== Protein abundances in a pooled lysate of Saccharomyces cerevisiae CEN.PK 113-7D chemostat cells [1-327 of 3931] ==

Baker's yeast of the prototrophic laboratory strain CEN.PK 113-7D was grown in steady-state chemostats at a fixed dilution rate under carbon limitation and under several degrees of ammonium (nitrogen) limitation. Lysates were pooled into one reference sample. Protein amounts were estimated by intensity-based absolute quantification (iBAQ), with a spiked-in set of human standard proteins of known amounts used for calibration. These values served as the absolute anchor for relative measurements of the individual culture conditions.

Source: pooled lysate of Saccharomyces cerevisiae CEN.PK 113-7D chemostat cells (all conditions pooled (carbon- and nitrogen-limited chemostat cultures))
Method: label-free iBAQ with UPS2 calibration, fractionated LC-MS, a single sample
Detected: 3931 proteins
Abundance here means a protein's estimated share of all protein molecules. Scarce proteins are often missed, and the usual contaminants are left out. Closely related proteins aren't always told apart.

ENO2 [P00925] [1.8%]
MET17 [P06106] [1.7%]
TEF1 [P02994] [1.6%]
TPI1 [P00942] [1.6%]
PGK1 [P00560] [1.6%]
RPS18B [P0CX56] [1.5%]
ADH1 [P00330] [1.4%]
HHF1 [P02309] [1.4%]
RPS13 [P05756] [1.2%]
PET9 [P18239] [1.2%]
RPL14A [P36105] [1.1%]
ENO1 [P00924] [1.1%]
RPP2B [P02400] [1.1%]
RPL14B [P38754] [1.1%]
RPS19A [P07280] [1%]
RPS31 [P05759] [1%]
RPL40B [P0CH09] [1%]
RPP2A [P05319] [0.91%]
RPL18A [P0CX49] [0.9%]
RPL13B [P40212] [0.85%]
RPS9B [P05755] [0.85%]
RPS9A [O13516] [0.85%]
RPS14B [P39516] [0.85%]
CDC19 [P00549] [0.84%]
TMA19 [P35691] [0.83%]
RPL36B [O14455] [0.82%]
RPL36A [P05745] [0.82%]
RPS15 [Q01855] [0.81%]
SOD1 [P00445] [0.76%]
RPP0 [P05317] [0.75%]
RPS1A [P33442] [0.72%]
ADH2 [P00331] [0.72%]
RPS1B [P23248] [0.72%]
RPL2A [P0CX45] [0.71%]
TDH3 [P00359] [0.7%]
IPP1 [P00817] [0.69%]
RPS5 [P26783] [0.69%]
RPS16A [P0CX51] [0.67%]
GPM1 [P00950] [0.64%]
RPL19A [P0CX82] [0.63%]
RPL7A [P05737] [0.6%]
RPS12 [P48589] [0.6%]
SHM2 [P37291] [0.6%]
RPL26A [P05743] [0.6%]
RPL26B [P53221] [0.58%]
RPS6B [P0CX38] [0.58%]
RPL21B [Q12672] [0.56%]
SAH1 [P39954] [0.56%]
RPL7B [Q12213] [0.56%]
RPL21A [Q02753] [0.56%]
SSB1 [P11484] [0.55%]
SSB2 [P40150] [0.55%]
HTB1 [P02293] [0.54%]
RPS25B [P0C0T4] [0.54%]
RPL16B [P26785] [0.53%]
ASP3-4 [P0CX79] [0.53%]
RPL9A [P05738] [0.52%]
RPL9B [P51401] [0.52%]
TDH1 [P00360] [0.51%]
RPL12A [P0CX53] [0.5%]
RPS3 [P05750] [0.49%]
RPL16A [P26784] [0.48%]
RPS22A [P0C0W1] [0.48%]
PGI1 [P12709] [0.46%]
RPS4B [P0CX36] [0.45%]
RPS10B [P46784] [0.44%]
RPL31A [P0C2H8] [0.43%]
GDH1 [P07262] [0.43%]
RPS17A [P02407] [0.42%]
PDC1 [P06169] [0.42%]
PMA1 [P05030] [0.41%]
TAL1 [P15019] [0.41%]
RPS27A [P35997] [0.4%]
SSA1 [P10591] [0.4%]
HSC82 [P15108] [0.38%]
SSA2 [P10592] [0.38%]
RPL8B [P29453] [0.36%]
RPL10 [P41805] [0.36%]
RPL3 [P14126] [0.36%]
RPL31B [P0C2H9] [0.36%]
EFT1 [P32324] [0.35%]
RPS0B [P46654] [0.35%]
RPS2 [P25443] [0.35%]
FBA1 [P14540] [0.35%]
YEF3 [P16521] [0.34%]
RPL23A [P0CX41] [0.34%]
ALD6 [P54115] [0.33%]
RPL8A [P17076] [0.33%]
HSP82 [P02829] [0.33%]
RPL32 [P38061] [0.32%]
ALD4 [P46367] [0.32%]
RPS29A [P41057] [0.32%]
HTA1 [P04911] [0.31%]
RPL20A [P0CX23] [0.31%]
RPL24B [P24000] [0.31%]
RPL38 [P49167] [0.3%]
RPL24A [P04449] [0.3%]
PMA2 [P19657] [0.29%]
RPL28 [P02406] [0.29%]
RPL11A [P0C0W9] [0.29%]
RPL35A [P0CX84] [0.29%]
GND1 [P38720] [0.28%]
PDC5 [P16467] [0.28%]
HHT1 [P61830] [0.27%]
RPL17B [P46990] [0.27%]
RPL17A [P05740] [0.27%]
RPL1B [P0CX44] [0.27%]
QCR10 [P37299] [0.27%]
RPS8A [P0CX39] [0.26%]
ILV5 [P06168] [0.26%]
ADH3 [P07246] [0.26%]
CPR1 [P14832] [0.25%]
COX9 [P07255] [0.25%]
RPS11A [P0CX47] [0.25%]
RPS7A [P26786] [0.24%]
MET6 [P05694] [0.24%]
YCL042W [P25572] [0.23%]
YOP1 [Q12402] [0.22%]
RPL27A [P0C2H6] [0.22%]
LYS21 [Q12122] [0.22%]
YNK1 [P36010] [0.22%]
PIL1 [P53252] [0.21%]
LYS20 [P48570] [0.21%]
RPL30 [P14120] [0.2%]
SAM2 [P19358] [0.2%]
MMF1 [P40185] [0.2%]
SAM1 [P10659] [0.2%]
TSA1 [P34760] [0.19%]
QCR2 [P07257] [0.19%]
ATP2 [P00830] [0.18%]
RPS7B [P48164] [0.18%]
RPL15A [P05748] [0.18%]
HMF1 [P40037] [0.18%]
RPS24A [P0CX31] [0.18%]
RPL34B [P40525] [0.18%]
LSP1 [Q12230] [0.17%]
ADH5 [P38113] [0.17%]
RPS28B [P0C0X0] [0.17%]
TIF1 [P10081] [0.17%]
ACT1 [P60010] [0.17%]
HXK2 [P04807] [0.16%]
RPS20 [P38701] [0.16%]
TEF4 [P36008] [0.16%]
RPL5 [P26321] [0.15%]
GDH3 [P39708] [0.15%]
RPS29B [P41058] [0.15%]
ERG2 [P32352] [0.15%]
RPL25 [P04456] [0.15%]
RPS23A [P0CX29] [0.15%]
RPL15B [P54780] [0.14%]
RPL4A [P10664] [0.14%]
NTF2 [P33331] [0.14%]
ADE1 [P27616] [0.14%]
COX6 [P00427] [0.14%]
YIP3 [P53633] [0.14%]
FUM1 [P08417] [0.14%]
RPL42B [P0CX28] [0.13%]
MIR1 [P23641] [0.13%]
TKL1 [P23254] [0.12%]
ICL1 [P28240] [0.11%]
QCR7 [P00128] [0.11%]
ATP1 [P07251] [0.11%]
BMH1 [P29311] [0.11%]
BMH2 [P34730] [0.11%]
HSP60 [P19882] [0.11%]
SSE1 [P32589] [0.1%]
ARF1 [P11076] [0.1%]
ATP20 [Q12233] [0.1%]
SEC53 [P07283] [0.1%]
GAP1 [P19145] [0.1%]
ARF2 [P19146] [0.1%]
OM14 [P38325] [0.099%]
CIT1 [P00890] [0.098%]
RPS30B [P0CX34] [0.097%]
PYK2 [P52489] [0.097%]
SSS1 [P35179] [0.096%]
RPT6 [Q01939] [0.096%]
IDH2 [P28241] [0.095%]
VMA9 [Q3E7B6] [0.095%]
GLN1 [P32288] [0.094%]
AAC1 [P04710] [0.093%]
HXT7 [P39004] [0.093%]
POR1 [P04840] [0.093%]
RPL6B [P05739] [0.093%]
SSC1 [P0CS90] [0.093%]
QCR9 [P22289] [0.092%]
LPD1 [P09624] [0.092%]
MPO1 [P25338] [0.092%]
ATP4 [P05626] [0.09%]
HYR1 [P40581] [0.09%]
NRD1 [P53617] [0.088%]
SSZ1 [P38788] [0.087%]
ERG13 [P54839] [0.086%]
RPL6A [Q02326] [0.086%]
ADE13 [Q05911] [0.085%]
MLS1 [P30952] [0.084%]
HSP10 [P38910] [0.084%]
YMR226C [Q05016] [0.083%]
VMA4 [P22203] [0.082%]
ABF2 [Q02486] [0.081%]
YHM2 [Q04013] [0.081%]
LEU2 [P04173] [0.081%]
ACS2 [P52910] [0.079%]
HOM2 [P13663] [0.079%]
SMT3 [Q12306] [0.079%]
HTZ1 [Q12692] [0.078%]
CYS4 [P32582] [0.078%]
MDH2 [P22133] [0.075%]
NSE5 [Q03718] [0.075%]
NCE102 [Q12207] [0.073%]
VPS30 [Q02948] [0.071%]
BGL2 [P15703] [0.07%]
ASC1 [P38011] [0.07%]
RNR4 [P49723] [0.07%]
GSP2 [P32836] [0.07%]
TRR1 [P29509] [0.069%]
GPP1 [P41277] [0.069%]
FAS1 [P07149] [0.068%]
ECM33 [P38248] [0.068%]
HRI1 [Q05905] [0.066%]
ATP18 [P81450] [0.065%]
OLA1 [P38219] [0.065%]
HXK1 [P04806] [0.064%]
ATP5 [P09457] [0.064%]
HEM2 [P05373] [0.064%]
INO1 [P11986] [0.063%]
SGT2 [Q12118] [0.063%]
ALD5 [P40047] [0.063%]
RPL22A [P05749] [0.063%]
INH1 [P01097] [0.061%]
ACO1 [P19414] [0.061%]
ERG20 [P08524] [0.061%]
DAL5 [P15365] [0.061%]
SER1 [P33330] [0.061%]
ADE17 [P38009] [0.06%]
ACH1 [P32316] [0.06%]
RPL43B [P0CX26] [0.059%]
SEC14 [P24280] [0.059%]
COR1 [P07256] [0.059%]
ARG1 [P22768] [0.059%]
HSP104 [P31539] [0.058%]
LAP3 [Q01532] [0.058%]
RPL37A [P49166] [0.058%]
CPR6 [P53691] [0.057%]
IDH1 [P28834] [0.057%]
HIS1 [P00498] [0.056%]
VMA1 [P17255] [0.056%]
DAK1 [P54838] [0.055%]
CPS1 [P27614] [0.055%]
GND2 [P53319] [0.055%]
ARO4 [P32449] [0.055%]
COX5A [P00424] [0.055%]
PRE3 [P38624] [0.055%]
PBI2 [P0CT04] [0.054%]
DBP3 [P20447] [0.054%]
PEX11 [Q12462] [0.054%]
RTN1 [Q04947] [0.054%]
GGC1 [P38988] [0.053%]
ERG6 [P25087] [0.053%]
ZRT1 [P32804] [0.053%]
ATP7 [P30902] [0.052%]
ARG3 [P05150] [0.052%]
MET5 [P47169] [0.052%]
FAS2 [P19097] [0.051%]
URA2 [P07259] [0.051%]
RPN5 [Q12250] [0.05%]
YHB1 [P39676] [0.05%]
TIM9 [O74700] [0.05%]
CPR3 [P25719] [0.05%]
NHP6A [P11632] [0.05%]
HYP2 [P23301] [0.049%]
GUS1 [P46655] [0.049%]
SDH2 [P21801] [0.048%]
RPS26A [P39938] [0.048%]
LEU4 [P06208] [0.048%]
HEF3 [P53978] [0.048%]
IDP1 [P21954] [0.048%]
NOP56 [Q12460] [0.047%]
PFK1 [P16861] [0.047%]
PEP4 [P07267] [0.047%]
ADE12 [P80210] [0.047%]
PDA1 [P16387] [0.046%]
YRA1 [Q12159] [0.046%]
EFB1 [P32471] [0.046%]
DPM1 [P14020] [0.046%]
PFK2 [P16862] [0.046%]
SUI2 [P20459] [0.045%]
NOP58 [Q12499] [0.044%]
CYC1 [P00044] [0.044%]
ERG9 [P29704] [0.044%]
YDR341C [Q05506] [0.044%]
MRPL19 [P53875] [0.044%]
BAT1 [P38891] [0.043%]
AAT2 [P23542] [0.042%]
SHM1 [P37292] [0.042%]
ASN1 [P49089] [0.041%]
RPN2 [P32565] [0.041%]
COX12 [Q01519] [0.04%]
RPN9 [Q04062] [0.04%]
YPL225W [Q08971] [0.04%]
PEX25 [Q02969] [0.04%]
PDH1 [Q12428] [0.04%]
MIC10 [Q96VH5] [0.04%]
CDC48 [P25694] [0.04%]
GPX2 [P38143] [0.04%]
KAR2 [P16474] [0.039%]
ACC1 [Q00955] [0.039%]
DED1 [P06634] [0.039%]
APE1 [P14904] [0.039%]
EGD1 [Q02642] [0.039%]
ADE57 [P07244] [0.038%]
RLP7 [P40693] [0.038%]
TUB2 [P02557] [0.038%]
ARG4 [P04076] [0.038%]
NQM1 [P53228] [0.038%]
YBR053C [P38235] [0.037%]
GPD1 [Q00055] [0.037%]
LYS9 [P38999] [0.037%]
CPA2 [P03965] [0.037%]
ASN2 [P49090] [0.037%]
GET3 [Q12154] [0.037%]
URA5 [P13298] [0.036%]
LYS12 [P40495] [0.036%]
GPP2 [P40106] [0.036%]
RPT1 [P33299] [0.036%]
SIS1 [P25294] [0.036%]
THR4 [P16120] [0.036%]

Values are molar shares (%) of total quantified protein, not amounts per cell, and they are averages of three technical injections of a single pooled sample. Glycolytic and fermentative enzymes (enolase, triosephosphate isomerase, phosphoglycerate kinase, alcohol dehydrogenase 1) and translation elongation factor 1-alpha rank near the top, alongside many ribosomal proteins, which is typical of an actively growing yeast proteome. Ribosomal protein paralogs such as RPL14A and RPL14B often receive nearly identical values because they share most of their peptides, so the split between paralogs is not resolved. The abundance of MET17 and SAH1 points to active sulfur amino acid and methylation metabolism in minimal medium, and ADH2 ranks high, which fits partial relief of glucose repression in the chemostat cultures.